**Proteome of mouse liver on regular chow (1 to 269 of 8612)**

Whole livers were taken from mice fed ordinary laboratory chow, the control group in a study of a choline-deficient, L-amino acid-defined, high-fat diet (CDAHFD). CDAHFD is widely used to induce fatty liver with inflammation and fibrosis that models metabolic dysfunction-associated steatohepatitis (MASH). Proteins were measured by label-free data-independent acquisition mass spectrometry.

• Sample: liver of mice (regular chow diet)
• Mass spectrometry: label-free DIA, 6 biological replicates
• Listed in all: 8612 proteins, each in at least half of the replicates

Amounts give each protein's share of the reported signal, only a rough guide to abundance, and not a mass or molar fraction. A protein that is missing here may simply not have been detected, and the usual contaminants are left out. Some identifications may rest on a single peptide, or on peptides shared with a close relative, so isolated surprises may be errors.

| gene name | protein | abundance (%) |
| --- | --- | --- |
| Fabp1 | Fatty acid-binding protein, liver | 7.2 |
| Gstp1 | Glutathione S-transferase P 1 | 3.1 |
| Mup6 | Major urinary protein 6 | 2.2 |
| Hbb-bs | Beta-globin | 2.1 |
| Cps1 | Carbamoyl-phosphate synthase [ammonia], mitochondrial | 2 |
| Hba | Hemoglobin subunit alpha | 1.8 |
| Bhmt | Betaine--homocysteine S-methyltransferase 1 | 1.6 |
| Ca3 | Carbonic anhydrase 3 | 1.4 |
| Selenbp2 | Selenium-binding protein 2 | 1 |
| Rgn | Regucalcin | 1 |
| Eef1a1 | Elongation factor 1-alpha 1 | 1 |
| Ass1 | Argininosuccinate synthase | 0.93 |
| H4c1 | Histone H4 | 0.88 |
| Adh1 | Alcohol dehydrogenase 1 | 0.87 |
| Ces3a | Carboxylesterase 3A | 0.85 |
| Gapdh | Glyceraldehyde-3-phosphate dehydrogenase | 0.79 |
| Gstm1 | Glutathione S-transferase Mu 1 | 0.78 |
| Mgst1 | Microsomal glutathione S-transferase 1 | 0.75 |
| Actb | Actin, cytoplasmic 1 | 0.73 |
| Arg1 | Arginase-1 | 0.67 |
| Alb | Albumin | 0.59 |
| Etfa | Electron transfer flavoprotein subunit alpha, mitochondrial | 0.58 |
| Otc | Ornithine transcarbamylase, mitochondrial | 0.56 |
| Atp5f1a | ATP synthase F(1) complex subunit alpha, mitochondrial | 0.54 |
| Aldh2 | Aldehyde dehydrogenase, mitochondrial | 0.53 |
| Atp5f1b | ATP synthase F(1) complex catalytic subunit beta, mitochondrial | 0.53 |
| Mdh1 | Malate dehydrogenase, cytoplasmic | 0.52 |
| Uox | Uricase | 0.51 |
| Aldh1a1 | Aldehyde dehydrogenase 1A1 | 0.51 |
| Aldob | Fructose-bisphosphate aldolase B | 0.49 |
| Acaa2 | 3-ketoacyl-CoA thiolase, mitochondrial | 0.49 |
| Rida | 2-iminobutanoate/2-iminopropanoate deaminase | 0.45 |
| Scp2 | Sterol carrier protein 2 | 0.43 |
| Prdx1 | Peroxiredoxin-1 | 0.4 |
| Hmgcs2 | Hydroxymethylglutaryl-CoA synthase, mitochondrial | 0.4 |
| Cat | Catalase | 0.39 |
| Ppia | Peptidyl-prolyl cis-trans isomerase A | 0.39 |
| Ahcy | Adenosylhomocysteinase | 0.37 |
| Inmt | Indolethylamine N-methyltransferase | 0.37 |
| Dbi | Acyl-CoA-binding protein | 0.37 |
| Fah | Fumarylacetoacetase | 0.36 |
| Glud1 | Glutamate dehydrogenase 1, mitochondrial | 0.34 |
| Gnmt | Glycine N-methyltransferase | 0.33 |
| Prdx6 | Peroxiredoxin-6 | 0.32 |
| Ugt2b17 | UDP-glucuronosyltransferase 2B17 | 0.31 |
| Eno1 | Alpha-enolase | 0.31 |
| Got2 | Aspartate aminotransferase, mitochondrial | 0.3 |
| Fbp1 | Fructose-1,6-bisphosphatase 1 | 0.3 |
| Hsp90ab1 | Heat shock protein HSP 90-beta | 0.29 |
| Slc25a5 | ADP/ATP translocase 2 | 0.28 |
| Gpx1 | Glutathione peroxidase 1 | 0.28 |
| Ephx2 | Bifunctional epoxide hydrolase 2 | 0.28 |
| Csad | Cysteine sulfinic acid decarboxylase | 0.28 |
| Pgk1 | Phosphoglycerate kinase 1 | 0.26 |
| Acsl1 | Long-chain-fatty-acid--CoA ligase 1 | 0.26 |
| Akr1c6 | Estradiol 17 beta-dehydrogenase 5 | 0.26 |
| Etfb | Electron transfer flavoprotein subunit beta | 0.26 |
| H2bc7/H2bc9/H2bc4/… | Histone H2B type 1-F/J/L | 0.26 |
| P4hb | Protein disulfide-isomerase | 0.25 |
| Mdh2 | Malate dehydrogenase, mitochondrial | 0.25 |
| Asl | Argininosuccinate lyase | 0.25 |
| Aldh1l1 | Cytosolic 10-formyltetrahydrofolate dehydrogenase | 0.25 |
| Cyb5a | Cytochrome b5 | 0.25 |
| Ugt2b1 | UDP-glucuronosyltransferase | 0.24 |
| Ugt1a6 | UDP-glucuronosyltransferase 1A6 | 0.24 |
| Hspd1 | 60 kDa heat shock protein, mitochondrial | 0.24 |
| Pdia3 | Protein disulfide-isomerase A3 | 0.24 |
| Sardh | Sarcosine dehydrogenase, mitochondrial | 0.23 |
| Hpd | 4-hydroxyphenylpyruvate dioxygenase | 0.23 |
| Hsd11b1 | 11-beta-hydroxysteroid dehydrogenase 1 | 0.23 |
| Ywhae | 14-3-3 protein epsilon | 0.22 |
| Ldha | L-lactate dehydrogenase A chain | 0.22 |
| Hspa5 | Endoplasmic reticulum chaperone BiP | 0.21 |
| Krt8 | Keratin, type II cytoskeletal 8 | 0.21 |
| Mat1a | S-adenosylmethionine synthase isoform type-1 | 0.21 |
| Rdh7 | Retinol dehydrogenase 7 | 0.21 |
| Slc25a3 | Solute carrier family 25 member 3 | 0.2 |
| Mup8 | Major urinary protein 8 | 0.2 |
| Acta2 | Actin, aortic smooth muscle | 0.2 |
| Gstz1 | Maleylacetoacetate isomerase | 0.2 |
| Mtco2 | Cytochrome c oxidase subunit 2 | 0.19 |
| Nudt7 | Peroxisomal coenzyme A diphosphatase NUDT7 | 0.19 |
| Glo1 | Lactoylglutathione lyase | 0.19 |
| Hspa8 | Heat shock cognate 71 kDa protein | 0.19 |
| Sord | Sorbitol dehydrogenase | 0.18 |
| Cyp2d10 | Cytochrome P450 2D10 | 0.18 |
| Cox4i1 | Cytochrome c oxidase subunit 4 isoform 1, mitochondrial | 0.18 |
| Krt18 | Keratin, type I cytoskeletal 18 | 0.18 |
| Tuba4a | Tubulin alpha-4A chain | 0.18 |
| Glyat | Glycine N-acyltransferase | 0.17 |
| H1-4 | Histone H1.4 | 0.17 |
| Glul | Glutamine synthetase | 0.17 |
| Hgd | Homogentisate 1,2-dioxygenase | 0.16 |
| Sult2a8 | Sulfotransferase 2A8 | 0.16 |
| Rps7 | Small ribosomal subunit protein eS7 | 0.16 |
| Ces1d | Carboxylesterase 1D | 0.16 |
| Tubb4b | Tubulin beta-4B chain | 0.16 |
| Mup3 | Major urinary protein 3 | 0.16 |
| Atp5po | ATP synthase peripheral stalk subunit OSCP, mitochondrial | 0.16 |
| Acox1 | Peroxisomal acyl-coenzyme A oxidase 1 | 0.15 |
| Hsd17b6 | 17-beta-hydroxysteroid dehydrogenase type 6 | 0.15 |
| Hadhb | Trifunctional enzyme subunit beta, mitochondrial | 0.15 |
| Hadha | Trifunctional enzyme subunit alpha, mitochondrial | 0.15 |
| Haao | 3-hydroxyanthranilate 3,4-dioxygenase | 0.15 |
| Pah | Phenylalanine-4-hydroxylase | 0.15 |
| Aldh6a1 | Methylmalonate-semialdehyde/malonate-semialdehyde dehydrogenase [acylating], mitochondrial | 0.15 |
| Acat1 | Acetyl-CoA acetyltransferase, mitochondrial | 0.15 |
| Nme1 | Nucleoside diphosphate kinase A | 0.15 |
| Pygl | Glycogen phosphorylase, liver form | 0.14 |
| Aldh7a1 | Alpha-aminoadipic semialdehyde dehydrogenase | 0.14 |
| Gsta3 | Glutathione S-transferase A3 | 0.14 |
| Cyp2e1 | Cytochrome P450 2E1 | 0.14 |
| Acsf2 | Medium-chain acyl-CoA ligase ACSF2, mitochondrial | 0.14 |
| Rps25 | Small ribosomal subunit protein eS25 | 0.14 |
| Tst | Thiosulfate sulfurtransferase | 0.14 |
| Atp5pb | ATP synthase peripheral stalk subunit b, mitochondrial | 0.14 |
| Tkfc | Triokinase/FMN cyclase | 0.14 |
| Comt | Catechol O-methyltransferase | 0.14 |
| Acaa1a | 3-ketoacyl-CoA thiolase A, peroxisomal | 0.14 |
| Tpi1 | Triosephosphate isomerase | 0.14 |
| Rpl27a | Large ribosomal subunit protein uL15 | 0.13 |
| Acadm | Medium-chain specific acyl-CoA dehydrogenase, mitochondrial | 0.13 |
| Grhpr | Glyoxylate reductase/hydroxypyruvate reductase | 0.13 |
| Hspa9 | Stress-70 protein, mitochondrial | 0.13 |
| Txn | Thioredoxin | 0.13 |
| Eif4a1 | Eukaryotic initiation factor 4A-I | 0.13 |
| Cyb5b | Cytochrome b5 type B | 0.13 |
| Calr | Calreticulin | 0.12 |
| Cyp2a12 | Cytochrome P450 2A12 | 0.12 |
| Qdpr | Dihydropteridine reductase | 0.12 |
| Hsp90b1 | Endoplasmin | 0.12 |
| Cth | Cystathionine gamma-lyase | 0.12 |
| Fmo5 | Flavin-containing monooxygenase 5 | 0.12 |
| Rplp2 | Large ribosomal subunit protein P2 | 0.12 |
| Prdx4 | Peroxiredoxin-4 | 0.12 |
| Stard10 | START domain-containing protein 10 | 0.12 |
| Sdha | Succinate dehydrogenase [ubiquinone] flavoprotein subunit, mitochondrial | 0.12 |
| Pfn1 | Profilin-1 | 0.12 |
| Hspe1 | 10 kDa heat shock protein, mitochondrial | 0.12 |
| Pcbd1 | Pterin-4-alpha-carbinolamine dehydratase | 0.12 |
| Dmgdh | Dimethylglycine dehydrogenase, mitochondrial | 0.12 |
| Hsd17b4 | Peroxisomal multifunctional enzyme type 2 | 0.12 |
| Rpl14 | Large ribosomal subunit protein eL14 | 0.11 |
| Rpsa | Small ribosomal subunit protein uS2 | 0.11 |
| Cyp2d26 | Cytochrome P450 2D26 | 0.11 |
| Rpl22 | Large ribosomal subunit protein eL22 | 0.11 |
| Pbld2 | Phenazine biosynthesis-like domain-containing protein 2 | 0.11 |
| Akr1a1 | Aldo-keto reductase family 1 member A1 | 0.11 |
| Eef2 | Elongation factor 2 | 0.11 |
| Atp5pd | ATP synthase peripheral stalk subunit d, mitochondrial | 0.11 |
| Echs1 | Enoyl-CoA hydratase, mitochondrial | 0.11 |
| Ces1f | Carboxylesterase 1F | 0.11 |
| Idh1 | Isocitrate dehydrogenase [NADP] cytoplasmic | 0.11 |
| Rps18 | Small ribosomal subunit protein uS13 | 0.11 |
| Cyp2f2 | Cytochrome P450 2F2 | 0.11 |
| Acads | Short-chain specific acyl-CoA dehydrogenase, mitochondrial | 0.11 |
| Ak3 | GTP:AMP phosphotransferase AK3, mitochondrial | 0.1 |
| Serpina3k | Serine protease inhibitor A3K | 0.1 |
| Rps13 | Small ribosomal subunit protein uS15 | 0.1 |
| Hadh | Hydroxyacyl-coenzyme A dehydrogenase, mitochondrial | 0.1 |
| Ugp2 | UTP--glucose-1-phosphate uridylyltransferase | 0.1 |
| Ugt2a3 | UDP-glucuronosyltransferase 2A3 | 0.1 |
| Ppa1 | Inorganic pyrophosphatase | 0.1 |
| Rps14 | Small ribosomal subunit protein uS11 | 0.1 |
| Rps3 | Small ribosomal subunit protein uS3 | 0.1 |
| Sdhb | Succinate dehydrogenase [ubiquinone] iron-sulfur subunit, mitochondrial | 0.099 |
| Acat3 | Acetyl-Coenzyme A acetyltransferase 3 | 0.099 |
| Apoa1 | Apolipoprotein A-I | 0.099 |
| Rps3a | Small ribosomal subunit protein eS1 | 0.099 |
| Ppib | Peptidyl-prolyl cis-trans isomerase B | 0.098 |
| Akr1c13 | Aldo-keto reductase family 1 member C13 | 0.098 |
| Adk | Adenosine kinase | 0.098 |
| Lap3 | Cytosol aminopeptidase | 0.097 |
| Acsm1 | Acyl-coenzyme A synthetase ACSM1, mitochondrial | 0.097 |
| Atp5me | ATP synthase F(0) complex subunit e, mitochondrial | 0.096 |
| Tuba1a | Tubulin alpha-1A chain | 0.096 |
| Pc | Pyruvate carboxylase, mitochondrial | 0.095 |
| Rack1 | Small ribosomal subunit protein RACK1 | 0.095 |
| Rps16 | Small ribosomal subunit protein uS9 | 0.095 |
| Tf | Serotransferrin | 0.094 |
| Rps28 | Small ribosomal subunit protein eS28 | 0.094 |
| Suclg1 | Succinate--CoA ligase [ADP/GDP-forming] subunit alpha, mitochondrial | 0.093 |
| Prdx5 | Peroxiredoxin-5, mitochondrial | 0.092 |
| Aadac | Arylacetamide deacetylase | 0.091 |
| Gcdh | Glutaryl-CoA dehydrogenase, mitochondrial | 0.091 |
| Sec14l2 | SEC14-like protein 2 | 0.09 |
| Ssr4 | Translocon-associated protein subunit delta | 0.09 |
| Rpl30 | Large ribosomal subunit protein eL30 | 0.089 |
| Uroc1 | Urocanate hydratase | 0.089 |
| Rdh16f2 | Cis-retinol/3alpha hydroxysterol short-chain dehydrogenase-like protein | 0.089 |
| Selenbp1 | Methanethiol oxidase | 0.089 |
| Rps8 | Small ribosomal subunit protein eS8 | 0.087 |
| Mup2 | Major urinary protein 2 | 0.087 |
| Rpl23 | Large ribosomal subunit protein uL14 | 0.087 |
| Nipsnap1 | Protein NipSnap homolog 1 | 0.086 |
| Decr1 | 2,4-dienoyl-CoA reductase [(3E)-enoyl-CoA-producing], mitochondrial | 0.086 |
| Ak2 | Adenylate kinase 2, mitochondrial | 0.086 |
| Atp5f1c | ATP synthase F(1) complex subunit gamma, mitochondrial | 0.085 |
| Esd | S-formylglutathione hydrolase | 0.085 |
| Vcp | Transitional endoplasmic reticulum ATPase | 0.084 |
| Ugt2b34 | UDP-glucuronosyltransferase | 0.084 |
| Ywhaz | 14-3-3 protein zeta/delta | 0.083 |
| Hsd17b10 | 3-hydroxyacyl-CoA dehydrogenase type-2 | 0.083 |
| Got1 | Aspartate aminotransferase, cytoplasmic | 0.082 |
| Rps2 | Small ribosomal subunit protein uS5 | 0.082 |
| Eci1 | Enoyl-CoA delta isomerase 1, mitochondrial | 0.082 |
| Rps4x | Small ribosomal subunit protein eS4 | 0.082 |
| Ftcd | Formimidoyltransferase-cyclodeaminase | 0.081 |
| Gsto1 | Glutathione S-transferase omega-1 | 0.081 |
| Uqcrc1 | Cytochrome b-c1 complex subunit 1, mitochondrial | 0.08 |
| Bphl | Serine hydrolase BPHL | 0.08 |
| Mthfd1 | C-1-tetrahydrofolate synthase, cytoplasmic | 0.079 |
| Agxt | Alanine--glyoxylate aminotransferase | 0.079 |
| H1-2 | Histone H1.2 | 0.079 |
| Atp5pf | ATP synthase peripheral stalk subunit F6, mitochondrial | 0.079 |
| H3-5/H3c1/H3c2/… | Histone H3.3C | 0.078 |
| Rps12 | Small ribosomal subunit protein eS12 | 0.078 |
| Fh | Fumarate hydratase, mitochondrial | 0.077 |
| Abat | 4-aminobutyrate aminotransferase, mitochondrial | 0.077 |
| Rplp0 | Large ribosomal subunit protein uL10 | 0.077 |
| Hnrnpa2b1 | Heterogeneous nuclear ribonucleoproteins A2/B1 | 0.076 |
| Rpl38 | Large ribosomal subunit protein eL38 | 0.075 |
| Ces2a | Pyrethroid hydrolase Ces2a | 0.075 |
| Rps27a | Ubiquitin-ribosomal protein eS31 fusion protein | 0.074 |
| Me1 | NADP-dependent malic enzyme | 0.074 |
| Pcbp1 | Poly(rC)-binding protein 1 | 0.074 |
| Rpl27 | Large ribosomal subunit protein eL27 | 0.074 |
| Mup20 | Major urinary protein 20 | 0.073 |
| Por | NADPH--cytochrome P450 reductase | 0.073 |
| Ncl | Nucleolin | 0.073 |
| Mttp | Microsomal triglyceride transfer protein large subunit | 0.072 |
| Cyp2d9 | Cytochrome P450 2D9 | 0.072 |
| Lrrc59 | Leucine-rich repeat-containing protein 59 | 0.072 |
| Cfl1 | Cofilin-1 | 0.072 |
| Phb2 | Prohibitin-2 | 0.072 |
| Cyb5r3 | NADH-cytochrome b5 reductase 3 | 0.071 |
| Aldh9a1 | 4-trimethylaminobutyraldehyde dehydrogenase | 0.071 |
| Cox5b | Cytochrome c oxidase subunit 5B, mitochondrial | 0.071 |
| Dlst | Dihydrolipoyllysine-residue succinyltransferase component of 2-oxoglutarate dehydrogenase complex, mitochondrial | 0.071 |
| Aldh4a1 | Delta-1-pyrroline-5-carboxylate dehydrogenase, mitochondrial | 0.07 |
| Aox3 | Aldehyde oxidase 3 | 0.07 |
| Pgm1 | Phosphoglucomutase-1 | 0.07 |
| Rps26 | Small ribosomal subunit protein eS26 | 0.07 |
| Arf5 | ADP-ribosylation factor 5 | 0.07 |
| Tmt1b | Thiol S-methyltransferase TMT1B | 0.069 |
| Oat | Ornithine aminotransferase, mitochondrial | 0.069 |
| Aldh8a1 | 2-aminomuconic semialdehyde dehydrogenase | 0.069 |
| Cyp2c29 | Cytochrome P450 2C29 | 0.069 |
| Ces3b | Carboxylesterase 3B | 0.068 |
| Ivd | Isovaleryl-CoA dehydrogenase, mitochondrial | 0.068 |
| Ephx1 | Epoxide hydrolase 1 | 0.067 |
| Agxt2 | Alanine--glyoxylate aminotransferase 2, mitochondrial | 0.067 |
| Cyp2c50 | Cytochrome P450 2C50 | 0.066 |
| Mtarc2 | Mitochondrial amidoxime reducing component 2 | 0.066 |
| Pbld1 | Phenazine biosynthesis-like domain-containing protein 1 | 0.066 |
| Tkt | Transketolase | 0.065 |
| Rps15a | Small ribosomal subunit protein uS8 | 0.065 |
| Ugt1a1 | UDP-glucuronosyltransferase 1A1 | 0.065 |
| Rpl4 | Large ribosomal subunit protein uL4 | 0.065 |
| Rpl17 | Large ribosomal subunit protein uL22 | 0.065 |
| Galm | Galactose mutarotase | 0.065 |
| Gpd1 | Glycerol-3-phosphate dehydrogenase [NAD(+)], cytoplasmic | 0.064 |
| Tecr | Very-long-chain enoyl-CoA reductase | 0.064 |
| Bdh1 | D-beta-hydroxybutyrate dehydrogenase, mitochondrial | 0.063 |
| Gm4952 | Glycine N-acyltransferase-like protein | 0.063 |
| Gulo | L-gulonolactone oxidase | 0.063 |
| Acadl | Long-chain specific acyl-CoA dehydrogenase, mitochondrial | 0.062 |
| Gpt | Alanine aminotransferase 1 | 0.062 |
| Keg1 | Glycine N-acyltransferase-like protein Keg1 | 0.061 |

Liver fatty acid-binding protein heads the list, and the urea cycle enzymes carbamoyl-phosphate synthase 1, ornithine transcarbamylase, argininosuccinate synthase and arginase-1 are all among the most abundant proteins, as expected for hepatocytes. Methyl-group metabolism enzymes (Bhmt, Gnmt, Ahcy) and major urinary protein 6 also rank high. Hemoglobin chains come from blood retained in the tissue.